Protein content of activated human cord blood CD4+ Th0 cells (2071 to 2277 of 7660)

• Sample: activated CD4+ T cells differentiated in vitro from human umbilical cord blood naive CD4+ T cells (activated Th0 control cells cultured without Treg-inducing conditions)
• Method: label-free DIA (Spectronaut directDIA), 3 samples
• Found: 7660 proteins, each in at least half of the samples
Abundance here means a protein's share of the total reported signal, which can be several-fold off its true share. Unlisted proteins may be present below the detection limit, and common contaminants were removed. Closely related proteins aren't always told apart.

| gene | description | amount (ppm) |
| --- | --- | --- |
| PARS2 | Probable proline--tRNA ligase, mitochondrial | 36 |
| NFS1 | Cysteine desulfurase | 36 |
| LYAR | Cell growth-regulating nucleolar protein | 36 |
| CSNK1E | Casein kinase I isoform epsilon | 36 |
| SDF2L1 | Stromal cell-derived factor 2-like protein 1 | 36 |
| CD3G | T-cell surface glycoprotein CD3 gamma chain | 36 |
| GNPAT | Dihydroxyacetone phosphate acyltransferase | 36 |
| MRPS25 | Small ribosomal subunit protein mS25 | 36 |
| PSMB10 | Proteasome subunit beta type-10 | 36 |
| CCDC71L | Coiled-coil domain-containing protein 71L | 36 |
| IFI35 | Interferon-induced 35 kDa protein | 36 |
| UBAC2 | Ubiquitin-associated domain-containing protein 2 | 36 |
| CLTA | Clathrin light chain A | 36 |
| GOSR2 | Golgi SNAP receptor complex member 2 | 36 |
| NUSAP1 | Nucleolar and spindle-associated protein 1 | 36 |
| NDUFB2 | NADH dehydrogenase [ubiquinone] 1 beta subcomplex subunit 2, mitochondrial | 36 |
| TXNL4A | Thioredoxin-like protein 4A | 36 |
| ATP6AP2 | Renin receptor | 36 |
| COPG2 | Coatomer subunit gamma-2 | 36 |
| YARS1 | Tyrosine--tRNA ligase, cytoplasmic | 35 |
| PSMC6 | 26S proteasome regulatory subunit 10B | 35 |
| PRKAR2A | cAMP-dependent protein kinase type II-alpha regulatory subunit | 35 |
| PC | Pyruvate carboxylase, mitochondrial | 35 |
| GBP2 | Guanylate-binding protein 2 | 35 |
| ARL1 | ADP-ribosylation factor-like protein 1 | 35 |
| IL4R | Interleukin-4 receptor subunit alpha | 35 |
| GGT1 | Glutathione hydrolase 1 proenzyme | 35 |
| CTBP1 | C-terminal-binding protein 1 | 35 |
| TRIR | Telomerase RNA component interacting RNase | 35 |
| NME1 | Nucleoside diphosphate kinase A | 35 |
| EHMT2 | Histone-lysine N-methyltransferase EHMT2 | 35 |
| GPX1 | Glutathione peroxidase 1 | 35 |
| CDC27 | Cell division cycle protein 27 homolog | 35 |
| RAB29 | Ras-related protein Rab-7L1 | 35 |
| IL18R1 | Interleukin-18 receptor 1 | 35 |
| RBM42 | RNA-binding protein 42 | 35 |
| CARD19 | Caspase recruitment domain-containing protein 19 | 35 |
| CSDE1 | Cold shock domain-containing protein E1 | 35 |
| TRAM1 | Translocating chain-associated membrane protein 1 | 35 |
| UBE4A | Ubiquitin conjugation factor E4 A | 35 |
| SMIM20 | Small integral membrane protein 20 | 35 |
| PRORP | Mitochondrial ribonuclease P catalytic subunit | 35 |
| FASTKD5 | FAST kinase domain-containing protein 5, mitochondrial | 34 |
| SLC16A3 | Monocarboxylate transporter 4 | 34 |
| BST2 | Bone marrow stromal antigen 2 | 34 |
| NEMP1 | Nuclear envelope integral membrane protein 1 | 34 |
| MRPS5 | Small ribosomal subunit protein uS5m | 34 |
| VWA8 | von Willebrand factor A domain-containing protein 8 | 34 |
| MT-CYB | Cytochrome b | 34 |
| PHF23 | PHD finger protein 23 | 34 |
| EMC8 | ER membrane protein complex subunit 8 | 34 |
| PTPN2 | Tyrosine-protein phosphatase non-receptor type 2 | 34 |
| TUBA1C | Tubulin alpha-1C chain | 34 |
| VPS45 | Vacuolar protein sorting-associated protein 45 | 34 |
| LIMA1 | LIM domain and actin-binding protein 1 | 34 |
| MIA3 | Transport and Golgi organization protein 1 homolog | 34 |
| COX15 | Heme A synthase COX15 | 34 |
| YEATS4 | YEATS domain-containing protein 4 | 34 |
| ORC5 | Origin recognition complex subunit 5 | 34 |
| CDC37 | Hsp90 co-chaperone Cdc37 | 34 |
| PDAP1 | 28 kDa heat- and acid-stable phosphoprotein | 34 |
| FANCI | Fanconi anemia group I protein | 34 |
| NSUN4 | 5-cytosine rRNA methyltransferase NSUN4 | 34 |
| SELL | L-selectin | 34 |
| FKBP11 | Peptidyl-prolyl cis-trans isomerase FKBP11 | 34 |
| GATD3 | Glutamine amidotransferase-like class 1 domain-containing protein 3, mitochondrial | 34 |
| CWC27 | Spliceosome-associated protein CWC27 homolog | 34 |
| ESF1 | ESF1 homolog | 34 |
| EHD4 | EH domain-containing protein 4 | 34 |
| SLX9 | Ribosome biogenesis protein SLX9 homolog | 34 |
| HMGCR | 3-hydroxy-3-methylglutaryl-coenzyme A reductase | 33 |
| PSMD13 | 26S proteasome non-ATPase regulatory subunit 13 | 33 |
| PPAT | Amidophosphoribosyltransferase | 33 |
| EIF5 | Eukaryotic translation initiation factor 5 | 33 |
| GMPS | GMP synthase [glutamine-hydrolyzing] | 33 |
| TOR1A | Torsin-1A | 33 |
| TAPBPL | Tapasin-related protein | 33 |
| DRG1 | Developmentally-regulated GTP-binding protein 1 | 33 |
| PPIL3 | Peptidyl-prolyl cis-trans isomerase-like 3 | 33 |
| STXBP2 | Syntaxin-binding protein 2 | 33 |
| EI24 | Etoposide-induced protein 2.4 homolog | 33 |
| ABLIM1 | Actin-binding LIM protein 1 | 33 |
| MPG | DNA-3-methyladenine glycosylase | 33 |
| CAPZA2 | F-actin-capping protein subunit alpha-2 | 33 |
| ACBD3 | Golgi resident protein GCP60 | 33 |
| GALNT1 | Polypeptide N-acetylgalactosaminyltransferase 1 | 33 |
| SUSD3 | Sushi domain-containing protein 3 | 33 |
| CHAF1A | Chromatin assembly factor 1 subunit A | 33 |
| C8orf33 | UPF0488 protein C8orf33 | 33 |
| RFX1 | MHC class II regulatory factor RFX1 | 33 |
| UQCC2 | Ubiquinol-cytochrome c reductase complex assembly factor 2 | 33 |
| EIF3H | Eukaryotic translation initiation factor 3 subunit H | 33 |
| UFM1 | Ubiquitin-fold modifier 1 | 33 |
| STING1 | Stimulator of interferon genes protein | 33 |
| SUPT4H1 | Transcription elongation factor SPT4 | 33 |
| SYF2 | Pre-mRNA-splicing factor SYF2 | 33 |
| GRAMD1A | Protein Aster-A | 33 |
| CRYZ | Quinone oxidoreductase | 33 |
| KIF11 | Kinesin-like protein KIF11 | 33 |
| PRRC2A | Protein PRRC2A | 33 |
| LARP7 | La-related protein 7 | 33 |
| PPP1R8 | Nuclear inhibitor of protein phosphatase 1 | 33 |
| DNAJB6 | DnaJ homolog subfamily B member 6 | 33 |
| BET1L | BET1-like protein | 33 |
| ZCCHC9 | Zinc finger CCHC domain-containing protein 9 | 33 |
| TIMMDC1 | Complex I assembly factor TIMMDC1, mitochondrial | 33 |
| DNAJC9 | DnaJ homolog subfamily C member 9 | 32 |
| LETMD1 | LETM1 domain-containing protein 1 | 32 |
| NUP37 | Nucleoporin Nup37 | 32 |
| VRK3 | Serine/threonine-protein kinase VRK3 | 32 |
| STX7 | Syntaxin-7 | 32 |
| FXR2 | RNA-binding protein FXR2 | 32 |
| GATC | Glutamyl-tRNA(Gln) amidotransferase subunit C, mitochondrial | 32 |
| EIF3D | Eukaryotic translation initiation factor 3 subunit D | 32 |
| B3GALT6 | Beta-1,3-galactosyltransferase 6 | 32 |
| PRRC2C | Protein PRRC2C | 32 |
| KIN | DNA/RNA-binding protein KIN17 | 32 |
| LIN7C | Protein lin-7 homolog C | 32 |
| GAK | Cyclin-G-associated kinase | 32 |
| SLC9A6 | Sodium/hydrogen exchanger 6 | 32 |
| POLR2F | DNA-directed RNA polymerases I, II, and III subunit RPABC2 | 32 |
| ZMYND8 | MYND-type zinc finger-containing chromatin reader ZMYND8 | 32 |
| PSMD8 | 26S proteasome non-ATPase regulatory subunit 8 | 32 |
| CKAP2 | Cytoskeleton-associated protein 2 | 32 |
| SLC19A1 | Reduced folate transporter | 32 |
| GDAP1 | Ganglioside-induced differentiation-associated protein 1 | 32 |
| VPS72 | Vacuolar protein sorting-associated protein 72 homolog | 32 |
| CD1C | T-cell surface glycoprotein CD1c | 32 |
| NAMPT | Nicotinamide phosphoribosyltransferase | 32 |
| ANP32B | Acidic leucine-rich nuclear phosphoprotein 32 family member B | 32 |
| PPT1 | Palmitoyl-protein thioesterase 1 | 32 |
| INF2 | Inverted formin-2 | 32 |
| PPP6R1 | Serine/threonine-protein phosphatase 6 regulatory subunit 1 | 32 |
| RGS19 | Regulator of G-protein signaling 19 | 32 |
| MSH2 | DNA mismatch repair protein Msh2 | 32 |
| ANAPC1 | Anaphase-promoting complex subunit 1 | 32 |
| ABCC1 | Multidrug resistance-associated protein 1 | 32 |
| JAK1 | Tyrosine-protein kinase JAK1 | 32 |
| MBD2 | Methyl-CpG-binding domain protein 2 | 32 |
| DAXX | Death domain-associated protein 6 | 32 |
| INTS4 | Integrator complex subunit 4 | 32 |
| EPB41L2 | Band 4.1-like protein 2 | 32 |
| GLRX5 | Glutaredoxin-related protein 5, mitochondrial | 32 |
| SUGT1 | Protein SGT1 homolog | 32 |
| CCDC59 | Thyroid transcription factor 1-associated protein 26 | 32 |
| CWC25 | Pre-mRNA-splicing factor CWC25 homolog | 32 |
| TFIP11 | Tuftelin-interacting protein 11 | 32 |
| HCLS1 | Hematopoietic lineage cell-specific protein | 32 |
| SLC25A40 | Mitochondrial glutathione transporter SLC25A40 | 32 |
| SLC37A4 | Glucose-6-phosphate exchanger SLC37A4 | 32 |
| POLR1D | Protein POLR1D, isoform 2 | 31 |
| ECI2 | Enoyl-CoA delta isomerase 2 | 31 |
| RAB11B | Ras-related protein Rab-11B | 31 |
| RBM27 | RNA-binding protein 27 | 31 |
| SARS1 | Serine--tRNA ligase, cytoplasmic | 31 |
| BZW2 | eIF5-mimic protein 1 | 31 |
| TAF6 | Transcription initiation factor TFIID subunit 6 | 31 |
| SDHAF3 | Succinate dehydrogenase assembly factor 3, mitochondrial | 31 |
| COQ9 | Ubiquinone biosynthesis protein COQ9, mitochondrial | 31 |
| FKBP5 | Peptidyl-prolyl cis-trans isomerase FKBP5 | 31 |
| ALG2 | Alpha-1,3/1,6-mannosyltransferase ALG2 | 31 |
| INTS2 | Integrator complex subunit 2 | 31 |
| UFC1 | Ubiquitin-fold modifier-conjugating enzyme 1 | 31 |
| EIF3G | Eukaryotic translation initiation factor 3 subunit G | 31 |
| PSMC5 | 26S proteasome regulatory subunit 8 | 31 |
| EIF4G2 | Eukaryotic translation initiation factor 4 gamma 2 | 31 |
| FAM98A | Protein FAM98A | 31 |
| ALG10 | Dol-P-Glc:Glc(2)Man(9)GlcNAc(2)-PP-Dol alpha-1,2-glucosyltransferase | 31 |
| VARS1 | Valine--tRNA ligase | 31 |
| ATP2C1 | Calcium-transporting ATPase type 2C member 1 | 31 |
| ZNF384 | Zinc finger protein 384 | 31 |
| DNAJB1 | DnaJ homolog subfamily B member 1 | 31 |
| TNFAIP3 | Tumor necrosis factor alpha-induced protein 3 | 31 |
| CIZ1 | Cip1-interacting zinc finger protein | 31 |
| AP1M1 | AP-1 complex subunit mu-1 | 31 |
| SPINT2 | Kunitz-type protease inhibitor 2 | 31 |
| GOLGB1 | Golgin subfamily B member 1 | 31 |
| SLAMF6 | SLAM family member 6 | 31 |
| DENR | Density-regulated protein | 31 |
| SARAF | Store-operated calcium entry-associated regulatory factor | 31 |
| TMED1 | Transmembrane emp24 domain-containing protein 1 | 31 |
| ARHGEF6 | Rho guanine nucleotide exchange factor 6 | 31 |
| FOXP1 | Forkhead box protein P1 | 31 |
| MIPEP | Mitochondrial intermediate peptidase | 31 |
| AP1B1 | AP-1 complex subunit beta-1 | 31 |
| KMT2A | Histone-lysine N-methyltransferase 2A | 31 |
| PHRF1 | PHD and RING finger domain-containing protein 1 | 31 |
| GPX7 | Glutathione peroxidase 7 | 31 |
| RBMS1 | RNA-binding motif, single-stranded-interacting protein 1 | 31 |
| RSF1 | Remodeling and spacing factor 1 | 31 |
| GATB | Glutamyl-tRNA(Gln) amidotransferase subunit B, mitochondrial | 31 |
| GALNT7 | N-acetylgalactosaminyltransferase 7 | 31 |
| MRM3 | rRNA methyltransferase 3, mitochondrial | 31 |
| NDUFAF1 | Complex I intermediate-associated protein 30, mitochondrial | 31 |
| STARD3NL | STARD3 N-terminal-like protein | 31 |
| PLD3 | 5'-3' exonuclease PLD3 | 31 |
| NOA1 | Nitric oxide-associated protein 1 | 31 |
| CPNE1 | Copine-1 | 31 |
| CTSC | Dipeptidyl peptidase 1 | 31 |
| NLE1 | Notchless protein homolog 1 | 31 |
| VPS13A | Intermembrane lipid transfer protein VPS13A | 31 |
| ATP6V0A2 | V-type proton ATPase 116 kDa subunit a 2 | 31 |
| MRPS10 | Small ribosomal subunit protein uS10m | 30 |
| SRSF4 | Serine/arginine-rich splicing factor 4 | 30 |
| DSP | Desmoplakin | 30 |
| CDCA7L | Cell division cycle-associated 7-like protein | 30 |
| TCIRG1 | V-type proton ATPase 116 kDa subunit a 3 | 30 |